== SNAPC1 snRNA-activating protein complex subunit 1 in Homo sapiens [Q16533] ==

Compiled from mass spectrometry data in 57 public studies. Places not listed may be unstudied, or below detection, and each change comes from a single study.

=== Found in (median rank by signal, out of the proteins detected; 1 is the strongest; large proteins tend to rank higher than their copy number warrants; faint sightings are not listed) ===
DAOY cells [#940 of 7000 (1 study)]
T-ALL cells [#2000 of 7500 (1 study)]
OVCAR-8 cells [#2600 of 6600 (1 study)]
HT-1080 cells [#4000 of 8900 (1 study)]
RKO cells [#3800 of 7200 (2 studies, 3700 to 3900)]
iPSC-derived cardiomyocytes [#4600 of 11000 (1 study)]
HaCaT cells [#3500 of 5800 (1 study)]
HaCaT cells (Homo sapiens with Human alphaherpesvirus 1) [#3700 of 5800 (1 study)]
MDA-MB-231 cells [#4400 of 7700 (3 studies, 4100 to 5500)]
KYSE-270 cells [#4800 of 8300 (1 study)]
Ramos cells [#4400 of 6800 (1 study)]
SUM159PT cells [#4500 of 7200 (1 study)]
22Rv1 cells [#4700 of 7300 (1 study)]
MEL202 R625G-DEG cells [#5200 of 7900 (1 study)]
NALM-6 cells [#5300 of 8100 (1 study)]
K562 cells [#5300 of 8200 (2 studies, 5000 to 5600)]
A375 cells [#5700 of 9000 (1 study)]
SK-MEL-147 cells [#5400 of 8000 (1 study)]
SU.86.86 cells [#5400 of 7900 (1 study)]
D283 Med cells [#6000 of 9600 (1 study)]
MAST109 cells [#5800 of 8700 (1 study)]
NCI-H929 cells [#5900 of 8500 (1 study)]
SNU-C5 cells (Homo sapiens with Escherichia coli) [#6200 of 9100 (1 study)]
SH-SY5Y cells [#6400 of 9400 (1 study)]
1321N1 cells [#7000 of 11000 (1 study)]
embryoid bodies [#6600 of 9500 (1 study)]
Merkel cell carcinoma xenograft tumor (Homo sapiens with Mus musculus) [#7300 of 11000 (1 study)]
SK-MEL-28 cells [#7600 of 11000 (1 study)]

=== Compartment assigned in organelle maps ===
nucleus [NCI-H1568 cells, NCI-H1975 cells, NCI-H2009 cells, NCI-H727 cells, Flp-In 293 cells, CFBE41o- cells]
nucleosol [HCC827 cells, MCF7 cells, NCI-H322 cells]

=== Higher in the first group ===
primary B cells isolated from human peripheral blood and cultured; EBV infection (2 days) vs uninfected: 1.5x (n=3)
human Calu-3 lung adenocarcinoma cells; alpha variant SARS-CoV-2 (7 days) vs not infected: 1.5x (n=3)
cultured human cells (FamC set); Torin vs DMSO: 1.4x (n=4)
cultured human cells (FamB set); Torin plus ATR inhibitor vs Torin alone: 1.6x (n=4)
crude chromatin fraction of human HEK293 cells; heat shock vs control: 3.5x (n=3)
crude chromatin fraction of human HEK293 cells; heat shock followed by recovery vs control: 3x (n=3)
human HEK293T cells; MLN4924 (2 µM, 24 h) vs DMSO: 1.7x (n=3)
human HEK293T cells; MG132 vs DMSO in complete medium: 2.4x (n=4)
human HMC3 microglial cells; narciclasine (24 h) vs DMSO: 1.7x (n=3)
human HT-1080 cells; NCGC-6782 (1 µM, 24 h) vs DMSO: 3x (n=4)
human IMR90 lung fibroblasts; 8 uM Bortezomib (4 h) vs untreated, proliferative cells: 1.8x (n=4)
human IMR90 lung fibroblasts; 8 uM Bortezomib (4 h) vs untreated, senescent cells: 1.8x (n=4)
human K029A melanoma cells; chronic BRAF-inhibitor resistant vs parental, both DMSO-treated: 1.7x (n=3)
human K029A melanoma cells; pitavastatin plus GGPP vs pitavastatin alone, in BRAF-inhibitor resistant cells: 1.6x (n=3)
human OPM2 multiple myeloma cells; 100 nM carfilzomib (4 h) vs DMSO: 1.3x (n=3)
human PANC-1 pancreatic cancer cells; PRLX-93936 (500 nM, 10 h) vs DMSO: 1.9x (n=3)
human PSN1 pancreatic cancer cells; JNJ-64619178 plus indisulam (96 h) vs DMSO: 1.5x (n=8)
human U251 glioblastoma cells under continuous temozolomide treatment; temozolomide for 21 days vs untreated: 1.5x (n=5)

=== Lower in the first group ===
human A431 epidermoid carcinoma cells; gefitinib (48 h) vs untreated, both with control siRNA: 1.4x (n=3)
cultured human cells (FamC set); Torin plus CK2 inhibitor vs Torin alone: 1.9x (n=4)
embryoid bodies differentiated from human hi12 iPSCs vs human hi12 induced pluripotent stem cells; embryoid bodies vs iPSCs: 1.4x (n=3)
human GSC456 glioblastoma stem cells; YRDC knockdown vs control knockdown, both in high threonine medium: 1.5x (n=4)
human HT-1080 fibrosarcoma cells; RSL3 vs vehicle (DMSO): 1.4x (n=3)
H9 human embryonic stem cells differentiating into induced neurons by NGN2 induction; day 1 vs day 0 of neuronal differentiation: 1.5x (n=2)
H9 human embryonic stem cells differentiating into induced neurons by NGN2 induction; day 2 vs day 0 of neuronal differentiation: 2x (n=2)
H9 human embryonic stem cells differentiating into induced neurons by NGN2 induction; day 4 vs day 0 of neuronal differentiation: 2.1x (n=2)
H9 human embryonic stem cells differentiating into induced neurons by NGN2 induction; day 6 vs day 0 of neuronal differentiation: 2x (n=2); this study has 3 more such comparisons
human iPSC-derived cells carrying doxycycline-inducible NGN2, cultured feeder-free; day 7 of neuronal induction vs undifferentiated iPSCs: quantified only in iPSC (n=3)
human iPSC-derived cells carrying doxycycline-inducible NGN2, cultured feeder-free; day 14 of neuronal induction vs undifferentiated iPSCs: quantified only in iPSC (n=3)
human iPSC-derived cardiomyocytes; day 60 vs day 5 of maturation, cTnC D65A mutant: quantified only in D65A day 5 (n=3)
human K029A melanoma cells; pitavastatin (24 h) vs DMSO, in BRAF-inhibitor resistant cells: 1.6x (n=3)
chronically BRAF-inhibitor adapted human K029A melanoma cells; pitavastatin (24 h) vs DMSO, in LacZ-expressing cells: 1.5x (n=3)
human MCF7 breast cancer cells; long-term estrogen-deprived (LTED) cells in their own estrogen-free medium vs parental cells in normal medium: 1.8x (n=3)
human MDA-MB-231 breast cancer cells; palbociclib (7 days) vs DMSO, in serum-containing medium: 2.7x (n=2)
human MDA-MB-231 breast cancer cells; palbociclib (7 days) vs DMSO, serum-free medium for the last 24 h: 1.8x (n=3)
human PaTu-8988T pancreatic cancer cells; 5 uM brequinar (24 h) vs DMSO: 1.4x (n=3)
human RC-K8 lymphoma cell clones; ZNF217 knockout vs wild type: 1.5x (n=4)
human SH-SY5Y neuroblastoma cells; differentiation for 10 days vs undifferentiated, wild type: 1.9x (n=3)
PMA-differentiated human THP-1 macrophages; MVA infection (12 h) vs mock-infected (12 h): 1.5x (n=2)
PMA-differentiated human THP-1 macrophages; MVA infection with cytosine arabinoside (12 h) vs mock-infected (12 h): 1.4x (n=2)
human naive pluripotent stem cells differentiated in 2D culture toward trophectoderm; 2% DMSO vs N2B27 medium without DMSO: 1.5x

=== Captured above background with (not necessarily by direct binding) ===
streptavidin pull-downs of BioID-labelled proteins from human Flp-In T-REx 293 cells; PIH1D1 BioID vs EGFP BioID, with FBS: quantified only in PIH1D1 FBS (n=3)
streptavidin pull-downs of BioID-labelled proteins from human Flp-In T-REx 293 cells; PIH1D1 BioID vs EGFP BioID, starvation: quantified only in PIH1D1 starved (n=3)

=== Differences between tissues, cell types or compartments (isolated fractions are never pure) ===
Homo sapiens CD4+ T cells; nucleus vs cytosol, resting cells: 2.4x higher (n=3)